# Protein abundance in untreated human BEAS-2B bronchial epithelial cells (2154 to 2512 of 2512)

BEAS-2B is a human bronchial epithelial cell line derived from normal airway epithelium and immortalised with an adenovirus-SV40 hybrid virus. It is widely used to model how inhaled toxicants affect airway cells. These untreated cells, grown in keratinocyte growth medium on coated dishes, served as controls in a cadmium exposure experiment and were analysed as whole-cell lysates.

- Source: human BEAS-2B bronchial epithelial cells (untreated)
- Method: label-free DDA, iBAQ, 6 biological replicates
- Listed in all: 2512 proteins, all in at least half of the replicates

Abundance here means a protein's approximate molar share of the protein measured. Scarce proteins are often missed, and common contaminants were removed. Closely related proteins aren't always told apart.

- BCAM (Basal cell adhesion molecule); 7 ppm, found in 4 of 6
- GNL2 (Nucleolar GTP-binding protein 2); 7 ppm, found in 3 of 6
- NRDC (Nardilysin); 7 ppm
- ARHGAP17 (Rho GTPase-activating protein 17); 7 ppm, found in 5 of 6
- RAB32 (Ras-related protein Rab-32); 6.9 ppm, found in 3 of 6
- ROCK2 (Rho-associated protein kinase 2); 6.9 ppm
- ITGAV (Integrin alpha-V); 6.9 ppm, found in 5 of 6
- CARS1 (Cysteine--tRNA ligase, cytoplasmic); 6.8 ppm, found in 4 of 6
- THBS1 (Thrombospondin-1); 6.8 ppm, found in 4 of 6
- HIP1R (Huntingtin-interacting protein 1-related protein); 6.8 ppm, found in 3 of 6
- COA7 (Cytochrome c oxidase assembly factor 7); 6.8 ppm, found in 3 of 6
- AATF (Protein AATF); 6.8 ppm, found in 4 of 6
- NUP98 (Nuclear pore complex protein Nup98-Nup96); 6.7 ppm
- GGA1 (ADP-ribosylation factor-binding protein GGA1); 6.7 ppm, found in 5 of 6
- NUP88 (Nuclear pore complex protein Nup88); 6.7 ppm
- HDHD2 (Haloacid dehalogenase-like hydrolase domain-containing protein 2); 6.7 ppm
- BAIAP2 (BAR/IMD domain-containing adapter protein 2); 6.7 ppm
- KIF11 (Kinesin-like protein KIF11); 6.7 ppm
- LNPK (Endoplasmic reticulum junction formation protein lunapark); 6.7 ppm, found in 4 of 6
- UBA6 (Ubiquitin-like modifier-activating enzyme 6); 6.7 ppm, found in 5 of 6
- KIF2C (Kinesin-like protein KIF2C); 6.6 ppm, found in 5 of 6
- GSK3A (Glycogen synthase kinase-3 alpha); 6.6 ppm, found in 3 of 6
- RBM28 (RNA-binding protein 28); 6.6 ppm, found in 4 of 6
- ADAM10 (Disintegrin and metalloproteinase domain-containing protein 10); 6.6 ppm, found in 5 of 6
- GALNT7 (N-acetylgalactosaminyltransferase 7); 6.6 ppm, found in 4 of 6
- EXOSC10 (Exosome complex component 10); 6.6 ppm, found in 5 of 6
- ELP3 (Elongator complex protein 3); 6.6 ppm, found in 3 of 6
- TRMT1 (tRNA (guanine(26)-N(2))-dimethyltransferase); 6.6 ppm, found in 4 of 6
- NUP153 (Nuclear pore complex protein Nup153); 6.6 ppm, found in 5 of 6
- TBC1D5 (TBC1 domain family member 5); 6.5 ppm
- SPATS2L (SPATS2-like protein); 6.5 ppm, found in 4 of 6
- ADK (Adenosine kinase); 6.5 ppm
- TIMM44 (Mitochondrial import inner membrane translocase subunit TIM44); 6.5 ppm
- GCN1 (Stalled ribosome sensor GCN1); 6.5 ppm
- FAM98A (Protein FAM98A); 6.5 ppm, found in 3 of 6
- DDX41 (Probable ATP-dependent RNA helicase DDX41); 6.5 ppm, found in 3 of 6
- RRP1 (Ribosomal RNA processing protein 1 homolog A); 6.4 ppm, found in 4 of 6
- POLR1G (DNA-directed RNA polymerase I subunit RPA34); 6.4 ppm, found in 3 of 6
- SNX27 (Sorting nexin-27); 6.4 ppm, found in 3 of 6
- PLCB3 (1-phosphatidylinositol 4,5-bisphosphate phosphodiesterase beta-3); 6.4 ppm, found in 5 of 6
- HDGFL2 (Hepatoma-derived growth factor-related protein 2); 6.3 ppm
- WDR18 (WD repeat-containing protein 18); 6.3 ppm, found in 3 of 6
- PCK2 (Phosphoenolpyruvate carboxykinase [GTP], mitochondrial); 6.3 ppm, found in 3 of 6
- AFG3L2 (Mitochondrial inner membrane m-AAA protease component AFG3L2); 6.3 ppm
- BROX (BRO1 domain-containing protein BROX); 6.3 ppm, found in 3 of 6
- DNAJC17 (DnaJ homolog subfamily C member 17); 6.3 ppm, found in 3 of 6
- MRPL1 (Large ribosomal subunit protein uL1m); 6.2 ppm, found in 4 of 6
- ZCCHC8 (Zinc finger CCHC domain-containing protein 8); 6.2 ppm
- CCAR1 (Cell division cycle and apoptosis regulator protein 1); 6.2 ppm
- NELFA (Negative elongation factor A); 6.2 ppm, found in 3 of 6
- ATL2 (Atlastin-2); 6.2 ppm, found in 4 of 6
- OGT (UDP-N-acetylglucosamine--peptide N-acetylglucosaminyltransferase 110 kDa subunit); 6.2 ppm
- NAPG (Gamma-soluble NSF attachment protein); 6.1 ppm, found in 3 of 6
- GPR89B/GPR89A (Golgi pH regulator B); 6.1 ppm, found in 5 of 6
- ZC3H14 (Zinc finger CCCH domain-containing protein 14); 6.1 ppm, found in 5 of 6
- ARHGEF10 (Rho guanine nucleotide exchange factor 10); 6.1 ppm, found in 3 of 6
- YTHDF3 (YTH domain-containing family protein 3); 6.1 ppm, found in 3 of 6
- ATAD2 (ATPase family AAA domain-containing protein 2); 6.1 ppm
- LOXL2 (Lysyl oxidase homolog 2); 6.1 ppm, found in 3 of 6
- ATP2C1 (Calcium-transporting ATPase type 2C member 1); 6 ppm, found in 5 of 6
- KIF20A (Kinesin-like protein KIF20A); 6 ppm, found in 5 of 6
- SELENBP1 (Methanethiol oxidase); 6 ppm, found in 5 of 6
- PC (Pyruvate carboxylase, mitochondrial); 5.9 ppm
- SORBS3 (Vinexin); 5.9 ppm, found in 3 of 6
- DDX50 (ATP-dependent RNA helicase DDX50); 5.8 ppm
- NUP214 (Nuclear pore complex protein Nup214); 5.8 ppm
- COL1A2 (Collagen alpha-2(I) chain); 5.8 ppm, found in 5 of 6
- MTREX (Exosome RNA helicase MTR4); 5.8 ppm
- ARHGEF7 (Rho guanine nucleotide exchange factor 7); 5.8 ppm, found in 3 of 6
- TKFC (Triokinase/FMN cyclase); 5.7 ppm, found in 5 of 6
- AP3B1 (AP-3 complex subunit beta-1); 5.7 ppm
- RAP1GDS1 (Rap1 GTPase-GDP dissociation stimulator 1); 5.7 ppm, found in 3 of 6
- EXOC1 (Exocyst complex component 1); 5.7 ppm, found in 5 of 6
- WASHC2A (WASH complex subunit 2A); 5.7 ppm
- HBS1L (HBS1-like protein); 5.7 ppm, found in 5 of 6
- CDK2 (Cyclin-dependent kinase 2); 5.7 ppm, found in 3 of 6
- RAB23 (Ras-related protein Rab-23); 5.7 ppm, found in 3 of 6
- PRRC2A (Protein PRRC2A); 5.6 ppm, found in 5 of 6
- CDK4 (Cyclin-dependent kinase 4); 5.6 ppm, found in 3 of 6
- RBM15 (RNA-binding protein 15); 5.6 ppm, found in 5 of 6
- SEC63 (Translocation protein SEC63 homolog); 5.6 ppm, found in 5 of 6
- ARFGAP3 (ADP-ribosylation factor GTPase-activating protein 3); 5.6 ppm, found in 4 of 6
- AGRN (Agrin); 5.6 ppm
- PDCD4 (Programmed cell death protein 4); 5.6 ppm, found in 3 of 6
- SCRIB (Protein scribble homolog); 5.5 ppm
- TNFAIP8L3 (Tumor necrosis factor alpha-induced protein 8-like protein 3); 5.5 ppm, found in 4 of 6
- ERMP1 (Endoplasmic reticulum metallopeptidase 1); 5.5 ppm, found in 5 of 6
- CDK11A/CDK11B (Cyclin-dependent kinase 11A); 5.5 ppm, found in 3 of 6
- LAMB1 (Laminin subunit beta-1); 5.5 ppm
- PBXIP1 (Pre-B-cell leukemia transcription factor-interacting protein 1); 5.5 ppm, found in 3 of 6
- CUL3 (Cullin-3); 5.5 ppm, found in 4 of 6
- SENP3 (Sentrin-specific protease 3); 5.4 ppm, found in 3 of 6
- LUC7L (Putative RNA-binding protein Luc7-like 1); 5.4 ppm, found in 4 of 6
- SQLE (Squalene monooxygenase); 5.4 ppm, found in 4 of 6
- KRAS/HRAS (GTPase KRas); 5.4 ppm, found in 3 of 6
- IWS1 (Protein IWS1 homolog); 5.4 ppm
- DDX52 (Probable ATP-dependent RNA helicase DDX52); 5.3 ppm, found in 3 of 6
- SMAD4 (Mothers against decapentaplegic homolog 4); 5.3 ppm
- GCDH (Glutaryl-CoA dehydrogenase, mitochondrial); 5.3 ppm, found in 3 of 6
- DDX24 (ATP-dependent RNA helicase DDX24); 5.3 ppm, found in 4 of 6
- GIGYF2 (GRB10-interacting GYF protein 2); 5.3 ppm, found in 5 of 6
- OGFR (Opioid growth factor receptor); 5.2 ppm, found in 5 of 6
- LIMA1 (LIM domain and actin-binding protein 1); 5.2 ppm, found in 5 of 6
- VPS51 (Vacuolar protein sorting-associated protein 51 homolog); 5.2 ppm, found in 5 of 6
- DDX20 (Probable ATP-dependent RNA helicase DDX20); 5.2 ppm, found in 3 of 6
- NAT10 (RNA cytidine acetyltransferase); 5.2 ppm, found in 5 of 6
- DDX27 (Probable ATP-dependent RNA helicase DDX27); 5.2 ppm, found in 4 of 6
- STAU2 (Double-stranded RNA-binding protein Staufen homolog 2); 5.2 ppm, found in 4 of 6
- PRIM2 (DNA primase large subunit); 5.2 ppm, found in 5 of 6
- PRRC2C (Protein PRRC2C); 5.2 ppm
- PAK4 (Serine/threonine-protein kinase PAK 4); 5.2 ppm, found in 3 of 6
- AP1G1 (AP-1 complex subunit gamma-1); 5.2 ppm
- ITGB4 (Integrin beta-4); 5.1 ppm
- MFF (Mitochondrial fission factor); 5.1 ppm, found in 3 of 6
- RAI14 (Ankycorbin); 5.1 ppm, found in 5 of 6
- HOOK3 (Protein Hook homolog 3); 5.1 ppm
- BAG3 (BAG family molecular chaperone regulator 3); 5.1 ppm
- EXOC7 (Exocyst complex component 7); 5.1 ppm, found in 3 of 6
- IDE (Insulin-degrading enzyme); 5.1 ppm, found in 4 of 6
- TOP2B (DNA topoisomerase 2-beta); 5 ppm
- LSR (Lipolysis-stimulated lipoprotein receptor); 4.9 ppm, found in 4 of 6
- EXOC2 (Exocyst complex component 2); 4.9 ppm, found in 4 of 6
- USP11 (Ubiquitin carboxyl-terminal hydrolase 11); 4.9 ppm, found in 5 of 6
- RRP15 (RRP15-like protein); 4.9 ppm, found in 3 of 6
- POLR2A (DNA-directed RNA polymerase II subunit RPB1); 4.9 ppm
- LARP4 (La-related protein 4); 4.9 ppm, found in 5 of 6
- DNAJC13 (DnaJ homolog subfamily C member 13); 4.9 ppm
- VPS26B (Vacuolar protein sorting-associated protein 26B); 4.8 ppm, found in 4 of 6
- RABGAP1 (Rab GTPase-activating protein 1); 4.8 ppm, found in 5 of 6
- GOLIM4 (Golgi integral membrane protein 4); 4.8 ppm, found in 4 of 6
- EXOC4 (Exocyst complex component 4); 4.8 ppm, found in 4 of 6
- POR (NADPH--cytochrome P450 reductase); 4.7 ppm
- ACACA (Acetyl-CoA carboxylase 1); 4.7 ppm
- TFB1M (Dimethyladenosine transferase 1, mitochondrial); 4.6 ppm, found in 3 of 6
- ATP6AP1 (V-type proton ATPase subunit S1); 4.6 ppm, found in 3 of 6
- MPRIP (Myosin phosphatase Rho-interacting protein); 4.6 ppm
- DBT (Lipoamide acyltransferase component of branched-chain alpha-keto acid dehydrogenase complex, mitochondrial); 4.6 ppm, found in 4 of 6
- NBN (Nibrin); 4.6 ppm, found in 5 of 6
- MTHFD1L (Monofunctional C1-tetrahydrofolate synthase, mitochondrial); 4.6 ppm, found in 4 of 6
- STXBP3 (Syntaxin-binding protein 3); 4.5 ppm, found in 3 of 6
- EPS15L1 (Epidermal growth factor receptor substrate 15-like 1); 4.5 ppm, found in 3 of 6
- SYMPK (Symplekin); 4.5 ppm
- FKBP15 (FK506-binding protein 15); 4.5 ppm
- AKAP12 (A-kinase anchor protein 12); 4.5 ppm
- SUPT6H (Transcription elongation factor SPT6); 4.5 ppm, found in 5 of 6
- LSM14B (Protein LSM14 homolog B); 4.5 ppm, found in 3 of 6
- PTPN23 (Tyrosine-protein phosphatase non-receptor type 23); 4.4 ppm, found in 5 of 6
- XAB2 (Pre-mRNA-splicing factor SYF1); 4.3 ppm, found in 4 of 6
- HNRNPLL (Heterogeneous nuclear ribonucleoprotein L-like); 4.3 ppm, found in 4 of 6
- NEDD1 (Protein NEDD1); 4.3 ppm, found in 4 of 6
- NELFB (Negative elongation factor B); 4.3 ppm
- TGFB1I1 (Transforming growth factor beta-1-induced transcript 1 protein); 4.3 ppm, found in 3 of 6
- FBLN1 (Fibulin-1); 4.2 ppm, found in 4 of 6
- GLYR1 (Cytokine-like nuclear factor N-PAC); 4.2 ppm
- IRF2BPL (Probable E3 ubiquitin-protein ligase IRF2BPL); 4.2 ppm, found in 5 of 6
- PRKAA1 (5'-AMP-activated protein kinase catalytic subunit alpha-1); 4.2 ppm, found in 4 of 6
- PRP4K (Serine/threonine-protein kinase PRP4 homolog); 4.2 ppm, found in 5 of 6
- BRD4/BRD3 (Bromodomain-containing protein 4); 4.2 ppm, found in 3 of 6
- CSNK1A1 (Casein kinase I isoform alpha); 4.2 ppm, found in 5 of 6
- MYBBP1A (Myb-binding protein 1A); 4.1 ppm, found in 5 of 6
- HMBS (Porphobilinogen deaminase); 4.1 ppm, found in 3 of 6
- PDS5B (Sister chromatid cohesion protein PDS5 homolog B); 4.1 ppm
- CUL2 (Cullin-2); 4.1 ppm, found in 4 of 6
- BLMH (Bleomycin hydrolase); 4.1 ppm, found in 3 of 6
- TCEB3; 4.1 ppm, found in 3 of 6
- CNOT9 (CCR4-NOT transcription complex subunit 9); 4.1 ppm, found in 3 of 6
- SUN2 (SUN domain-containing protein 2); 4.1 ppm
- LUZP1 (Leucine zipper protein 1); 4.1 ppm
- ATXN2 (Ataxin-2); 4 ppm, found in 3 of 6
- TBCD (Tubulin-specific chaperone D); 4 ppm, found in 4 of 6
- TACC1 (Transforming acidic coiled-coil-containing protein 1); 4 ppm, found in 5 of 6
- SMARCC1 (SWI/SNF complex subunit SMARCC1); 3.9 ppm, found in 3 of 6
- PI4K2A (Phosphatidylinositol 4-kinase type 2-alpha); 3.9 ppm, found in 3 of 6
- APLP2 (Amyloid beta precursor like protein 2); 3.9 ppm, found in 4 of 6
- TMEM201 (Transmembrane protein 201); 3.9 ppm, found in 3 of 6
- DSG2 (Desmoglein-2); 3.8 ppm, found in 5 of 6
- COL12A1 (Collagen alpha-1(XII) chain); 3.8 ppm
- DNTTIP2 (Deoxynucleotidyltransferase terminal-interacting protein 2); 3.8 ppm, found in 4 of 6
- CDC73 (Parafibromin); 3.8 ppm, found in 3 of 6
- EPS8 (Epidermal growth factor receptor kinase substrate 8); 3.7 ppm, found in 4 of 6
- NCAPD3 (Condensin-2 complex subunit D3); 3.7 ppm, found in 4 of 6
- DLGAP5 (Disks large-associated protein 5); 3.7 ppm, found in 4 of 6
- PDXDC1/PDXDC2P (Pyridoxal-dependent decarboxylase domain-containing protein 1); 3.7 ppm, found in 4 of 6
- SEC23B (Protein transport protein Sec23B); 3.6 ppm, found in 3 of 6
- CERT1 (Ceramide transfer protein); 3.6 ppm, found in 3 of 6
- CKAP2 (Cytoskeleton-associated protein 2); 3.6 ppm
- NUP205 (Nuclear pore complex protein Nup205); 3.6 ppm
- MDC1 (Mediator of DNA damage checkpoint protein 1); 3.6 ppm
- PCM1 (Pericentriolar material 1 protein); 3.5 ppm
- PLAA (Phospholipase A-2-activating protein); 3.5 ppm, found in 4 of 6
- SLC26A2 (Sulfate transporter); 3.5 ppm, found in 4 of 6
- TP53BP1 (TP53-binding protein 1); 3.5 ppm, found in 4 of 6
- NUP85 (Nuclear pore complex protein Nup85); 3.4 ppm, found in 3 of 6
- CRAT (Carnitine O-acetyltransferase); 3.4 ppm, found in 3 of 6
- POLD1 (DNA polymerase delta catalytic subunit); 3.4 ppm, found in 4 of 6
- STK10 (Serine/threonine-protein kinase 10); 3.4 ppm, found in 4 of 6
- STAT2 (Signal transducer and activator of transcription 2); 3.4 ppm, found in 3 of 6
- ACSL4 (Long-chain-fatty-acid--CoA ligase 4); 3.4 ppm, found in 4 of 6
- ATG16L1 (Autophagy-related protein 16-1); 3.4 ppm, found in 4 of 6
- FAM136A (Protein FAM136A); 3.4 ppm, found in 3 of 6
- FMNL1 (Formin-like protein 1); 3.3 ppm, found in 4 of 6
- COG3 (Conserved oligomeric Golgi complex subunit 3); 3.3 ppm, found in 5 of 6
- TJP1 (Tight junction protein 1); 3.3 ppm
- SGPL1 (Sphingosine-1-phosphate lyase 1); 3.3 ppm, found in 3 of 6
- GEMIN5 (Gem-associated protein 5); 3.3 ppm, found in 3 of 6
- ATP13A1 (Endoplasmic reticulum transmembrane helix translocase); 3.3 ppm, found in 3 of 6
- HEATR3 (HEAT repeat-containing protein 3); 3.2 ppm, found in 5 of 6
- SEC16A (Protein transport protein Sec16A); 3.2 ppm, found in 5 of 6
- BOP1 (Ribosome biogenesis protein BOP1); 3.2 ppm, found in 3 of 6
- PTK2B (Protein-tyrosine kinase 2-beta); 3.2 ppm, found in 3 of 6
- GOLM1 (Golgi membrane protein 1); 3.2 ppm, found in 3 of 6
- NSUN2 (RNA cytosine C(5)-methyltransferase NSUN2); 3.2 ppm, found in 4 of 6
- FABP3 (Fatty acid-binding protein, heart); 3.2 ppm, found in 3 of 6
- MID1 (E3 ubiquitin-protein ligase Midline-1); 3.2 ppm, found in 3 of 6
- RUFY1 (RUN and FYVE domain-containing protein 1); 3.1 ppm, found in 4 of 6
- MYLK (Myosin light chain kinase, smooth muscle); 3.1 ppm
- DHX30 (ATP-dependent RNA helicase DHX30); 3 ppm
- LIG1 (DNA ligase 1); 3 ppm, found in 4 of 6
- RAB3GAP2 (Rab3 GTPase-activating protein non-catalytic subunit); 3 ppm
- DNAJC11 (DnaJ homolog subfamily C member 11); 3 ppm, found in 3 of 6
- TBC1D2 (TBC1 domain family member 2A); 3 ppm, found in 5 of 6
- FYCO1 (FYVE and coiled-coil domain-containing protein 1); 3 ppm
- TRMT6 (tRNA (adenine(58)-N(1))-methyltransferase non-catalytic subunit TRM6); 3 ppm, found in 3 of 6
- FNBP1L (Formin-binding protein 1-like); 2.9 ppm, found in 3 of 6
- NMD3 (60S ribosomal export protein NMD3); 2.9 ppm, found in 3 of 6
- ILVBL (2-hydroxyacyl-CoA lyase 2); 2.9 ppm, found in 3 of 6
- SKIC3 (Superkiller complex protein 3); 2.9 ppm, found in 5 of 6
- GTF3C4 (General transcription factor 3C polypeptide 4); 2.9 ppm, found in 4 of 6
- NT5C2 (Cytosolic purine 5'-nucleotidase); 2.8 ppm, found in 3 of 6
- MOV10 (Helicase MOV-10); 2.8 ppm, found in 4 of 6
- ARHGAP29 (Rho GTPase-activating protein 29); 2.8 ppm, found in 4 of 6
- MYO9B (Unconventional myosin-IXb); 2.8 ppm, found in 3 of 6
- CEP170/CEP170P1 (Centrosomal protein of 170 kDa); 2.7 ppm, found in 4 of 6
- SLITRK6 (SLIT and NTRK-like protein 6); 2.7 ppm, found in 3 of 6
- TTN (Titin); 2.7 ppm
- PKN2 (Serine/threonine-protein kinase N2); 2.7 ppm, found in 5 of 6
- SMCHD1 (Structural maintenance of chromosomes flexible hinge domain-containing protein 1); 2.6 ppm, found in 5 of 6
- UMPS (Uridine 5'-monophosphate synthase); 2.6 ppm, found in 4 of 6
- DVL2 (Segment polarity protein dishevelled homolog DVL-2); 2.6 ppm, found in 3 of 6
- GGT5 (Glutathione hydrolase 5 proenzyme); 2.6 ppm
- ADGRE5 (Adhesion G protein-coupled receptor E5); 2.6 ppm, found in 3 of 6
- UTP14A (U3 small nucleolar RNA-associated protein 14 homolog A); 2.6 ppm, found in 3 of 6
- EEA1 (Early endosome antigen 1); 2.6 ppm
- SORT1 (Sortilin); 2.6 ppm, found in 3 of 6
- DPP9 (Dipeptidyl peptidase 9); 2.6 ppm, found in 4 of 6
- YLPM1 (YLP motif-containing protein 1); 2.6 ppm
- PJA2 (E3 ubiquitin-protein ligase Praja-2); 2.6 ppm, found in 3 of 6
- UBR4 (E3 ubiquitin-protein ligase UBR4); 2.6 ppm
- MMS19 (MMS19 nucleotide excision repair protein homolog); 2.5 ppm
- NPR3 (Atrial natriuretic peptide receptor 3); 2.5 ppm, found in 3 of 6
- ASPSCR1 (Tether containing UBX domain for GLUT4); 2.5 ppm, found in 5 of 6
- DSN1 (Kinetochore-associated protein DSN1 homolog); 2.5 ppm, found in 3 of 6
- CPSF1 (Cleavage and polyadenylation specificity factor subunit 1); 2.4 ppm, found in 4 of 6
- LAS1L (Ribosomal biogenesis protein LAS1L); 2.4 ppm
- DLG1 (Disks large homolog 1); 2.4 ppm, found in 3 of 6
- NEBL (Nebulette); 2.4 ppm, found in 3 of 6
- ELP1 (Elongator complex protein 1); 2.4 ppm, found in 3 of 6
- DNAJC10 (DnaJ homolog subfamily C member 10); 2.4 ppm, found in 3 of 6
- CHERP (Calcium homeostasis endoplasmic reticulum protein); 2.3 ppm, found in 4 of 6
- OGA (Protein O-GlcNAcase); 2.3 ppm, found in 4 of 6
- CLPX (ATP-dependent clpX-like chaperone, mitochondrial); 2.3 ppm, found in 3 of 6
- SMARCA1 (SWI/SNF-related matrix-associated actin-dependent regulator of chromatin subfamily A member 1); 2.3 ppm, found in 5 of 6
- SLK (STE20-like serine/threonine-protein kinase); 2.3 ppm, found in 4 of 6
- TPBG (Trophoblast glycoprotein); 2.3 ppm, found in 3 of 6
- TRIOBP (TRIO and F-actin-binding protein); 2.3 ppm, found in 5 of 6
- JUP (Junction plakoglobin); 2.3 ppm, found in 5 of 6
- EFL1 (Elongation factor-like GTPase 1); 2.2 ppm
- HDHD5 (Haloacid dehalogenase-like hydrolase domain-containing 5); 2.2 ppm, found in 3 of 6
- CUL4B (Cullin-4B); 2.2 ppm
- NEK9 (Serine/threonine-protein kinase Nek9); 2.2 ppm, found in 3 of 6
- CRYBG1 (Beta/gamma crystallin domain-containing protein 1); 2.2 ppm, found in 5 of 6
- GIT1 (ARF GTPase-activating protein GIT1); 2.2 ppm, found in 3 of 6
- ADNP (Activity-dependent neuroprotector homeobox protein); 2.2 ppm, found in 3 of 6
- USP9X (Ubiquitin carboxyl-terminal hydrolase 9X); 2.1 ppm, found in 5 of 6
- RABEP1 (Rab GTPase-binding effector protein 1); 2.1 ppm, found in 3 of 6
- TBL3 (Transducin beta-like protein 3); 2.1 ppm, found in 4 of 6
- GOLGB1 (Golgin subfamily B member 1); 2.1 ppm, found in 5 of 6
- LRP1 (Prolow-density lipoprotein receptor-related protein 1); 2.1 ppm
- UFL1 (E3 UFM1-protein ligase 1); 2.1 ppm, found in 5 of 6
- SNX4 (Sorting nexin-4); 2.1 ppm, found in 3 of 6
- SYNE1 (Nesprin-1); 2 ppm
- NKTR (NK-tumor recognition protein); 2 ppm, found in 3 of 6
- DDX54 (ATP-dependent RNA helicase DDX54); 2 ppm, found in 5 of 6
- UBE3A (Ubiquitin-protein ligase E3A); 2 ppm, found in 4 of 6
- TRIP12 (E3 ubiquitin-protein ligase TRIP12); 2 ppm
- PPP6R3 (Serine/threonine-protein phosphatase 6 regulatory subunit 3); 2 ppm, found in 3 of 6
- AARS2 (Alanine--tRNA ligase, mitochondrial); 2 ppm, found in 5 of 6
- LARP7 (La-related protein 7); 1.9 ppm, found in 3 of 6
- FN1 (Fibronectin); 1.9 ppm
- SP100 (Nuclear autoantigen Sp-100); 1.9 ppm, found in 3 of 6
- EPHB2 (Ephrin type-B receptor 2); 1.9 ppm, found in 4 of 6
- ACAP2 (Arf-GAP with coiled-coil, ANK repeat and PH domain-containing protein 2); 1.9 ppm, found in 4 of 6
- ERC1 (ELKS/Rab6-interacting/CAST family member 1); 1.9 ppm, found in 3 of 6
- TRMT1L (tRNA (guanine(27)-N(2))-dimethyltransferase); 1.8 ppm, found in 4 of 6
- ANKHD1 (Ankyrin repeat and KH domain-containing protein 1); 1.8 ppm, found in 4 of 6
- PTK2 (Focal adhesion kinase 1); 1.8 ppm, found in 3 of 6
- WDR36 (WD repeat-containing protein 36); 1.8 ppm, found in 3 of 6
- AAK1 (AP2-associated protein kinase 1); 1.8 ppm, found in 3 of 6
- CLASP1 (CLIP-associating protein 1); 1.8 ppm, found in 5 of 6
- DHX16 (Pre-mRNA-splicing factor ATP-dependent RNA helicase DHX16); 1.7 ppm, found in 3 of 6
- PLXNB2 (Plexin-B2); 1.7 ppm, found in 4 of 6
- THOC2 (THO complex subunit 2); 1.7 ppm, found in 4 of 6
- RSF1 (Remodeling and spacing factor 1); 1.7 ppm
- CUL4A (Cullin-4A); 1.7 ppm, found in 3 of 6
- AHCTF1 (Protein ELYS); 1.7 ppm, found in 5 of 6
- MIA3 (Transport and Golgi organization protein 1 homolog); 1.7 ppm, found in 4 of 6
- PPA2 (Inorganic pyrophosphatase 2, mitochondrial); 1.6 ppm, found in 4 of 6
- MRC2 (C-type mannose receptor 2); 1.6 ppm, found in 4 of 6
- POGZ (Pogo transposable element with ZNF domain); 1.5 ppm, found in 3 of 6
- VPS53 (Vacuolar protein sorting-associated protein 53 homolog); 1.5 ppm, found in 3 of 6
- PDCD11 (Protein RRP5 homolog); 1.5 ppm, found in 4 of 6
- USP7 (Ubiquitin carboxyl-terminal hydrolase 7); 1.5 ppm, found in 3 of 6
- CDC42BPB (Serine/threonine-protein kinase MRCK beta); 1.5 ppm, found in 3 of 6
- DSP (Desmoplakin); 1.4 ppm
- RABGGTA (Geranylgeranyl transferase type-2 subunit alpha); 1.4 ppm, found in 3 of 6
- MYO1E (Unconventional myosin-Ie); 1.4 ppm, found in 3 of 6
- AFDN (Afadin); 1.4 ppm, found in 3 of 6
- LAMA5 (Laminin subunit alpha-5); 1.4 ppm
- CLIP1 (CAP-Gly domain-containing linker protein 1); 1.4 ppm, found in 4 of 6
- RIF1 (Telomere-associated protein RIF1); 1.3 ppm, found in 5 of 6
- XRN1 (5'-3' exoribonuclease 1); 1.3 ppm, found in 4 of 6
- ATP2B4 (Plasma membrane calcium-transporting ATPase 4); 1.3 ppm
- PPWD1 (Peptidylprolyl isomerase domain and WD repeat-containing protein 1); 1.3 ppm, found in 3 of 6
- TSPYL1 (Testis-specific Y-encoded-like protein 1); 1.2 ppm, found in 3 of 6
- MTOR (Serine/threonine-protein kinase mTOR); 1.2 ppm, found in 3 of 6
- CHAMP1 (Chromosome alignment-maintaining phosphoprotein 1); 1.2 ppm, found in 3 of 6
- CNOT1 (CCR4-NOT transcription complex subunit 1); 1.2 ppm, found in 4 of 6
- STK3 (Serine/threonine-protein kinase 3); 1.1 ppm, found in 3 of 6
- PXDN (Peroxidasin homolog); 1.1 ppm, found in 5 of 6
- CC2D1A (Coiled-coil and C2 domain-containing protein 1A); 1 ppm, found in 3 of 6
- GBF1 (Golgi-specific brefeldin A-resistance guanine nucleotide exchange factor 1); 1 ppm, found in 3 of 6
- DIAPH3 (Protein diaphanous homolog 3); 1 ppm, found in 5 of 6
- SLC12A9 (Solute carrier family 12 member 9); 1 ppm, found in 3 of 6
- MAVS (Mitochondrial antiviral-signaling protein); 0.99 ppm, found in 3 of 6
- GOLGA3 (Golgin subfamily A member 3); 0.93 ppm, found in 3 of 6
- TMTC3 (Protein O-mannosyl-transferase TMTC3); 0.9 ppm, found in 3 of 6
- RPRD2 (Regulation of nuclear pre-mRNA domain-containing protein 2); 0.9 ppm, found in 4 of 6
- SYNE2 (Nesprin-2); 0.88 ppm
- CCDC88A (Girdin); 0.86 ppm, found in 3 of 6
- EHMT2 (Histone-lysine N-methyltransferase EHMT2); 0.85 ppm, found in 3 of 6
- RIN1 (Ras and Rab interactor 1); 0.84 ppm, found in 4 of 6
- MACF1 (Microtubule-actin cross-linking factor 1, isoforms 1/2/3/4/5); 0.84 ppm, found in 5 of 6
- ZFYVE16 (Zinc finger FYVE domain-containing protein 16); 0.78 ppm, found in 4 of 6
- PPP4R3A (Serine/threonine-protein phosphatase 4 regulatory subunit 3A); 0.78 ppm, found in 3 of 6
- MAP4K4 (Mitogen-activated protein kinase kinase kinase kinase 4); 0.76 ppm, found in 3 of 6
- SLC27A3 (Long-chain fatty acid transport protein 3); 0.69 ppm, found in 3 of 6
- UACA (Uveal autoantigen with coiled-coil domains and ankyrin repeats); 0.66 ppm, found in 3 of 6
- MAPKAP1 (Target of rapamycin complex 2 subunit MAPKAP1); 0.65 ppm, found in 3 of 6
- NOTCH2 (Neurogenic locus notch homolog protein 2); 0.65 ppm, found in 3 of 6
- FHOD1 (FH1/FH2 domain-containing protein 1); 0.63 ppm, found in 3 of 6
- NEDD4 (E3 ubiquitin-protein ligase NEDD4); 0.56 ppm, found in 3 of 6
- HEATR1 (HEAT repeat-containing protein 1); 0.55 ppm, found in 3 of 6
- SMG1 (Serine/threonine-protein kinase SMG1); 0.51 ppm, found in 5 of 6
- NUP188 (Nucleoporin NUP188); 0.48 ppm, found in 3 of 6
- UAP1L1 (UDP-N-acetylhexosamine pyrophosphorylase-like protein 1); 0.46 ppm, found in 3 of 6
- RNF213 (E3 ubiquitin-protein ligase RNF213); 0.44 ppm, found in 5 of 6
- EHBP1L1 (EH domain-binding protein 1-like protein 1); 0.37 ppm, found in 3 of 6
- EP400 (E1A-binding protein p400); 0.35 ppm, found in 3 of 6
- DST (Dystonin); 0.19 ppm, found in 3 of 6